## Gallus gallus Tr-type G domain-containing protein (MTIF2)

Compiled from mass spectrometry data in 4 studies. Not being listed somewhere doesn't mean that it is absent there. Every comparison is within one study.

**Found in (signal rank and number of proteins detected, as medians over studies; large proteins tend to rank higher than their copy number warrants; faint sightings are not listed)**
chondrogenic micromass culture  rank 2400 of 5900 (1 study)
midbrain  rank 2600 of 5800 (1 study)
DT40 cells  rank 3000 of 6100 (1 study)
liver  rank 3600 of 5300 (1 study)